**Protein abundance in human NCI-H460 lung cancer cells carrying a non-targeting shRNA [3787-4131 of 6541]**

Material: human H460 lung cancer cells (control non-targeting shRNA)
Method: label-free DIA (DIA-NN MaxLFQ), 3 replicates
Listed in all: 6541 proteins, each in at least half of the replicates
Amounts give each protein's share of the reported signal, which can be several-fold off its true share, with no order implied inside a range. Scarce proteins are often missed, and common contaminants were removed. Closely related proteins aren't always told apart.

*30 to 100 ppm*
Symbol	Protein
ACYP2	Acylphosphatase-2
ADAT2	tRNA-specific adenosine deaminase 2
AKAP9	A-kinase anchor protein 9
AKT1S1	Proline-rich AKT1 substrate 1
ALG11	GDP-Man:Man(3)GlcNAc(2)-PP-Dol alpha-1,2-mannosyltransferase
ALG8	Dolichyl pyrophosphate Glc1Man9GlcNAc2 alpha-1,3-glucosyltransferase
ALMS1	Centrosome-associated protein ALMS1
AMMECR1	Nuclear protein AMMECR1
APOL2	Apolipoprotein L2
ARFGEF2	Brefeldin A-inhibited guanine nucleotide-exchange protein 2
ARID3B	AT-rich interactive domain-containing protein 3B
ARMC8	Armadillo repeat-containing protein 8
ASCC1	Activating signal cointegrator 1 complex subunit 1
ATG5	Autophagy protein 5
AURKA	Aurora kinase A
CCNA2	Cyclin-A2
CDC42BPA	Serine/threonine-protein kinase MRCK alpha
CENPV	Centromere protein V
CHKA	Choline kinase alpha
CIB1	Calcium and integrin-binding protein 1
COQ5	2-methoxy-6-polyprenyl-1,4-benzoquinol methylase, mitochondrial
CUX1	Homeobox protein cut-like 1
CYP20A1	Cytochrome P450 20A1
DCP1A	mRNA-decapping enzyme 1A
DCP2	m7GpppN-mRNA hydrolase
DGCR8	Microprocessor complex subunit DGCR8
DHPS	Deoxyhypusine synthase
DHRS4	Dehydrogenase/reductase SDR family member 4
DHX57	Putative ATP-dependent RNA helicase DHX57
DIS3L2	DIS3-like exonuclease 2
DLGAP4	Disks large-associated protein 4
DPH1	2-(3-amino-3-carboxypropyl)histidine synthase subunit 1
DTNBP1	Dysbindin
ERGIC2	Endoplasmic reticulum-Golgi intermediate compartment protein 2
FAM118A	Protein FAM118A
FAM98C	Protein FAM98C
FDX1	Adrenodoxin, mitochondrial
FIRRM	FIGNL1-interacting regulator of recombination and mitosis
GABPB1	GA-binding protein subunit beta-1
GDF15	Growth/differentiation factor 15
GHDC	GH3 domain-containing protein
GIT1	ARF GTPase-activating protein GIT1
GM2A	Ganglioside GM2 activator
GMEB2	Glucocorticoid modulatory element-binding protein 2
GOLIM4	Golgi integral membrane protein 4
GORASP1	Golgi reassembly-stacking protein 1
HAUS8	HAUS augmin-like complex subunit 8
HELLS	Lymphoid-specific helicase
HELZ	Probable helicase with zinc finger domain
HIF1AN	Hypoxia-inducible factor 1-alpha inhibitor
IKBKB	Inhibitor of nuclear factor kappa-B kinase subunit beta
IKBKG	NF-kappa-B essential modulator
INPP5B	Type II inositol 1,4,5-trisphosphate 5-phosphatase
INTS7	Integrator complex subunit 7
KNTC1	Kinetochore-associated protein 1
LEO1	RNA polymerase-associated protein LEO1
LETMD1	LETM1 domain-containing protein 1
LSR	Lipolysis-stimulated lipoprotein receptor
MAFG	Transcription factor MafG
MAN1A2	Mannosyl-oligosaccharide 1,2-alpha-mannosidase IB
MARCHF5	E3 ubiquitin-protein ligase MARCHF5
MED16	Mediator of RNA polymerase II transcription subunit 16
MKRN1	E3 ubiquitin-protein ligase makorin-1
MLLT1	Protein ENL
MRPL42	Large ribosomal subunit protein mL42
MRPS35	Small ribosomal subunit protein mS35
MSTO1	Protein misato homolog 1
MTERF3	Transcription termination factor 3, mitochondrial
MTMR14	Phosphatidylinositol-3,5-bisphosphate 3-phosphatase MTMR14
MYCBP	c-Myc-binding protein
MYO1C	Unconventional myosin-Ic
NCAPD3	Condensin-2 complex subunit D3
NF1	Neurofibromin
NFXL1	NF-X1-type zinc finger protein NFXL1
NISCH	Nischarin
NRBF2	Nuclear receptor-binding factor 2
NSMCE1	Non-structural maintenance of chromosomes element 1 homolog
NT5C3A	Cytosolic 5'-nucleotidase 3A
NTAQ1	Protein N-terminal glutamine amidohydrolase
NUDT1	Oxidized purine nucleoside triphosphate hydrolase
NUDT8	Mitochondrial coenzyme A diphosphatase NUDT8
NUSAP1	Nucleolar and spindle-associated protein 1
OBSL1	Obscurin-like protein 1
ORC6	Origin recognition complex subunit 6
OXSM	3-oxoacyl-[acyl-carrier-protein] synthase, mitochondrial
PEX3	Peroxisomal biogenesis factor 3
PPFIA1	Liprin-alpha-1
PPP2R5A	Serine/threonine-protein phosphatase 2A 56 kDa regulatory subunit alpha isoform
PRPF39	Pre-mRNA-processing factor 39
PTK2B	Protein-tyrosine kinase 2-beta
RASA1	Ras GTPase-activating protein 1
RBBP6	E3 ubiquitin-protein ligase RBBP6
RBM47	RNA-binding protein 47
REL	Proto-oncogene c-Rel
RPAP1	RNA polymerase II-associated protein 1
RXRB	Retinoic acid receptor RXR-beta
SASS6	Spindle assembly abnormal protein 6 homolog
SCO2	Protein SCO2 homolog, mitochondrial
SEMA4C	Semaphorin-4C
SENP1	Sentrin-specific protease 1
SFN	14-3-3 protein sigma
SGMS1	Phosphatidylcholine:ceramide cholinephosphotransferase 1
SIRT1	NAD-dependent protein deacetylase sirtuin-1
SLC27A2	Long-chain fatty acid transport protein 2
SLC27A4	Long-chain fatty acid transport protein 4
SMIM12	Small integral membrane protein 12
SMYD5	Protein-lysine N-trimethyltransferase SMYD5
SNIP1	Smad nuclear-interacting protein 1
SNX8	Sorting nexin-8
SOD2	Superoxide dismutase [Mn], mitochondrial
SPAG5	Sperm-associated antigen 5
SRFBP1	Serum response factor-binding protein 1
STK10	Serine/threonine-protein kinase 10
SUOX	Sulfite oxidase, mitochondrial
SWAP70	Switch-associated protein 70
TANC1	Protein TANC1
TBC1D10B	TBC1 domain family member 10B
TGFBRAP1	Transforming growth factor-beta receptor-associated protein 1
TGS1	Trimethylguanosine synthase
THADA	tRNA (32-2'-O)-methyltransferase regulator THADA
TLK2	Serine/threonine-protein kinase tousled-like 2
TMED4	Transmembrane emp24 domain-containing protein 4
TMED8	Protein TMED8
TONSL	Tonsoku-like protein
TOPBP1	DNA topoisomerase 2-binding protein 1
TOR1B	Torsin-1B
TRIM11	E3 ubiquitin-protein ligase TRIM11
TRIM21	E3 ubiquitin-protein ligase TRIM21
TRIM58	E3 ubiquitin-protein ligase TRIM58
UBXN6	UBX domain-containing protein 6
UQCC6	Ubiquinol-cytochrome c reductase complex assembly factor 6
USP36	Ubiquitin carboxyl-terminal hydrolase 36
VPS51	Vacuolar protein sorting-associated protein 51 homolog
VPS53	Vacuolar protein sorting-associated protein 53 homolog
WIPI2	WD repeat domain phosphoinositide-interacting protein 2
WRAP53	Telomerase Cajal body protein 1
ZFP36L2	mRNA decay activator protein ZFP36L2
ZFP91	E3 ubiquitin-protein ligase ZFP91
ZFYVE16	Zinc finger FYVE domain-containing protein 16
ZMYM3	Zinc finger MYM-type protein 3
ZNF579	Zinc finger protein 579

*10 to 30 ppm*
Gene	Protein
ABHD12	Lysophosphatidylserine lipase ABHD12
ACAD8	Isobutyryl-CoA dehydrogenase, mitochondrial
ACADSB	Short/branched chain specific acyl-CoA dehydrogenase, mitochondrial
ACOT8	Acyl-coenzyme A thioesterase 8
AKT1	RAC-alpha serine/threonine-protein kinase
AMOTL1	Angiomotin-like protein 1
AMPD3	AMP deaminase 3
ANLN	Anillin
APOE	Apolipoprotein E
ASAP1	Arf-GAP with SH3 domain, ANK repeat and PH domain-containing protein 1
ASRGL1	Isoaspartyl peptidase/L-asparaginase
ATG12	Ubiquitin-like protein ATG12
ATG16L1	Autophagy-related protein 16-1
ATP11C	Phospholipid-transporting ATPase IG
ATP6AP2	Renin receptor
ATP6V0A2	V-type proton ATPase 116 kDa subunit a 2
ATPAF1	ATP synthase mitochondrial F1 complex assembly factor 1
ATXN3	Ataxin-3
BCL10	B-cell lymphoma/leukemia 10
BOD1L1	Biorientation of chromosomes in cell division protein 1-like 1
BRD2	Bromodomain-containing protein 2
BUD23	18S rRNA (guanine-N(7))-methyltransferase
C2CD5	C2 domain-containing protein 5
CBL	E3 ubiquitin-protein ligase CBL
CCNB1	G2/mitotic-specific cyclin-B1
CCNK	Cyclin-K
CDC20	Cell division cycle protein 20 homolog
CENPK	Centromere protein K
CGGBP1	CGG triplet repeat-binding protein 1
CHD7	Chromodomain-helicase-DNA-binding protein 7
CHMP4C	Charged multivesicular body protein 4c
CLCN3	H(+)/Cl(-) exchange transporter 3
CLK3	Dual specificity protein kinase CLK3
CNOT11	CCR4-NOT transcription complex subunit 11
CRPPA	D-ribitol-5-phosphate cytidylyltransferase
CRYL1	Lambda-crystallin homolog
CTDP1	RNA polymerase II subunit A C-terminal domain phosphatase
CTNNA1	Catenin alpha-1
DAB2	Disabled homolog 2
DCAF8	DDB1- and CUL4-associated factor 8
DDX55	ATP-dependent RNA helicase DDX55
DDX59	Probable ATP-dependent RNA helicase DDX59
DEF6	Differentially expressed in FDCP 6 homolog
DHRS1	Dehydrogenase/reductase SDR family member 1
DIAPH3	Protein diaphanous homolog 3
DIDO1	Death-inducer obliterator 1
DNAJC12	DnaJ homolog subfamily C member 12
DOK3	Docking protein 3
DPH6	Diphthine--ammonia ligase
DSCC1	Sister chromatid cohesion protein DCC1
DYRK1A	Dual specificity tyrosine-phosphorylation-regulated kinase 1A
EEFSEC	Selenocysteine-specific elongation factor
EHBP1L1	EH domain-binding protein 1-like protein 1
EIF4E2	Eukaryotic translation initiation factor 4E type 2
EIF4EBP1	Eukaryotic translation initiation factor 4E-binding protein 1
ELL	RNA polymerase II elongation factor ELL
ELP6	Elongator complex protein 6
ERLIN1	Erlin-1
ETNK1	Ethanolamine kinase 1
FBXO22	F-box only protein 22
FCHO1	F-BAR domain only protein 1
FLYWCH2	FLYWCH family member 2
FUCA2	Plasma alpha-L-fucosidase
GAB2	GRB2-associated-binding protein 2
GABARAP	Gamma-aminobutyric acid receptor-associated protein
GADD45GIP1	Large ribosomal subunit protein mL64
GATB	Glutamyl-tRNA(Gln) amidotransferase subunit B, mitochondrial
GLA	Alpha-galactosidase A
GOLGA4	Golgin subfamily A member 4
GOLGB1	Golgin subfamily B member 1
GOPC	Golgi-associated PDZ and coiled-coil motif-containing protein
GPALPP1	GPALPP motifs-containing protein 1
GPAT3	Glycerol-3-phosphate acyltransferase 3
GSKIP	GSK3B-interacting protein
HAUS4	HAUS augmin-like complex subunit 4
HAUS7	HAUS augmin-like complex subunit 7
HEPH	Hephaestin
HINT3	Adenosine 5'-monophosphoramidase HINT3
ILVBL	2-hydroxyacyl-CoA lyase 2
INTS12	Integrator complex subunit 12
INTS13	Integrator complex subunit 13
INTS6	Integrator complex subunit 6
IQCB1	IQ calmodulin-binding motif-containing protein 1
IRAK1	Interleukin-1 receptor-associated kinase 1
ITPR3	Inositol 1,4,5-trisphosphate-gated calcium channel ITPR3
ITPRIP	Inositol 1,4,5-trisphosphate receptor-interacting protein
JUND	Transcription factor JunD
KHDC4	KH homology domain-containing protein 4
KIF15	Kinesin-like protein KIF15
KIF21A	Kinesin-like protein KIF21A
KIN	DNA/RNA-binding protein KIN17
LDLRAP1	Low density lipoprotein receptor adapter protein 1
LEMD3	Inner nuclear membrane protein Man1
LIMA1	LIM domain and actin-binding protein 1
LRIG2	Leucine-rich repeats and immunoglobulin-like domains protein 2
LSG1	Large subunit GTPase 1 homolog
MANBA	Beta-mannosidase
MAP7D1	MAP7 domain-containing protein 1
MAPKAPK2	MAP kinase-activated protein kinase 2
MCM3AP	Germinal-center associated nuclear protein
MED15	Mediator of RNA polymerase II transcription subunit 15
MICALL2	MICAL-like protein 2
MICU1	Calcium uptake protein 1, mitochondrial
MIEF1	Mitochondrial dynamics protein MIEF1
MINPP1	Multiple inositol polyphosphate phosphatase 1
MIPEP	Mitochondrial intermediate peptidase
MKLN1	Muskelin
MLYCD	Malonyl-CoA decarboxylase, mitochondrial
MON1B	Vacuolar fusion protein MON1 homolog B
MTFR1	Mitochondrial fission regulator 1
MTFR1L	Mitochondrial fission regulator 1-like
MXRA8	Matrix remodeling-associated protein 8
MYD88	Myeloid differentiation primary response protein MyD88
MYL6B	Myosin light chain 6B
NAA11	N-alpha-acetyltransferase 11
NAGLU	Alpha-N-acetylglucosaminidase
NBEAL2	Neurobeachin-like protein 2
NDRG1	Protein NDRG1
NDUFA3	NADH dehydrogenase [ubiquinone] 1 alpha subcomplex subunit 3
NFATC2	Nuclear factor of activated T-cells, cytoplasmic 2
NFKB1	Nuclear factor NF-kappa-B p105 subunit
NFKBIB	NF-kappa-B inhibitor beta
NOL12	Nucleolar protein 12
NR2F2	COUP transcription factor 2
NSMCE2	E3 SUMO-protein ligase NSE2
NVL	Nuclear valosin-containing protein-like
OTUD4	OTU domain-containing protein 4
OVCA2	Esterase OVCA2
PAGR1	PAXIP1-associated glutamate-rich protein 1
PARG	Poly(ADP-ribose) glycohydrolase
PDCD2	Programmed cell death protein 2
PDPK1	3-phosphoinositide-dependent protein kinase 1
PEX1	Peroxisomal ATPase PEX1
PEX13	Peroxisomal membrane protein PEX13
PFKFB4	6-phosphofructo-2-kinase/fructose-2,6-bisphosphatase 4
PHKG2	Phosphorylase b kinase gamma catalytic chain, liver/testis isoform
PLCG1	1-phosphatidylinositol 4,5-bisphosphate phosphodiesterase gamma-1
POGLUT1	Protein O-glucosyltransferase 1
POLE	DNA polymerase epsilon catalytic subunit A
POLE4	DNA polymerase epsilon subunit 4
PPIL3	Peptidyl-prolyl cis-trans isomerase-like 3
PTCD1	Pentatricopeptide repeat-containing protein 1, mitochondrial
PTCD2	Pentatricopeptide repeat-containing protein 2, mitochondrial
PTPRF	Receptor-type tyrosine-protein phosphatase F
RAB29	Ras-related protein Rab-7L1
RAB31	Ras-related protein Rab-31
RAB8B	Ras-related protein Rab-8B
RBM19	Probable RNA-binding protein 19
RCSD1	CapZ-interacting protein
RDH10	Retinol dehydrogenase 10
RIOK2	Serine/threonine-protein kinase RIO2
RIOK3	Serine/threonine-protein kinase RIO3
RIOX1	Ribosomal oxygenase 1
RMI2	RecQ-mediated genome instability protein 2
RNASEL	2-5A-dependent ribonuclease
RPP25L	Ribonuclease P protein subunit p25-like protein
RPS19BP1	Active regulator of SIRT1
RPS6KB2	Ribosomal protein S6 kinase beta-2
RYBP	RING1 and YY1-binding protein
S100A13	Protein S100-A13
SCAF4	SR-related and CTD-associated factor 4
SDSL	Serine dehydratase-like
SEL1L	Protein sel-1 homolog 1
SELENOS	Selenoprotein S
SETD7	Histone-lysine N-methyltransferase SETD7
SGTB	Small glutamine-rich tetratricopeptide repeat-containing protein beta
SH3BP1	SH3 domain-binding protein 1
SHFL	Shiftless antiviral inhibitor of ribosomal frameshifting protein
SIRT3	NAD-dependent protein deacetylase sirtuin-3, mitochondrial
SIRT6	NAD-dependent protein deacylase sirtuin-6
SLC35F6	Solute carrier family 35 member F6
SMG5	Nonsense-mediated mRNA decay factor SMG5
SP100	Nuclear autoantigen Sp-100
SPAST	Spastin
SPEN	Msx2-interacting protein
SQLE	Squalene monooxygenase
STARD7	StAR-related lipid transfer protein 7, mitochondrial
STEEP1	STING ER exit protein
TACC1	Transforming acidic coiled-coil-containing protein 1
TAF5	Transcription initiation factor TFIID subunit 5
TAF6	Transcription initiation factor TFIID subunit 6
TBC1D24	TBC1 domain family member 24
TEX30	Testis-expressed protein 30
THNSL1	Threonine synthase-like 1
TIMM50	Mitochondrial import inner membrane translocase subunit TIM50
TIMMDC1	Complex I assembly factor TIMMDC1, mitochondrial
TMEM205	Transmembrane protein 205
TRAPPC11	Trafficking protein particle complex subunit 11
TRMT6	tRNA (adenine(58)-N(1))-methyltransferase non-catalytic subunit TRM6
TRUB2	Pseudouridylate synthase TRUB2, mitochondrial
UBE2F	NEDD8-conjugating enzyme UBE2F
UIMC1	BRCA1-A complex subunit RAP80
USP11	Ubiquitin carboxyl-terminal hydrolase 11
VTI1B	Vesicle transport through interaction with t-SNAREs homolog 1B
WDFY1	WD repeat and FYVE domain-containing protein 1
WDR7	WD repeat-containing protein 7
WDR76	WD repeat-containing protein 76
XYLB	Xylulose kinase
ZC3H13	Zinc finger CCCH domain-containing protein 13
ZC3H7B	Zinc finger CCCH domain-containing protein 7B
ZFAND6	AN1-type zinc finger protein 6
ZNF24	Zinc finger protein 24
ZWINT	Outer kinetochore KNL1 complex subunit ZWINT
ZYG11B	Protein zyg-11 homolog B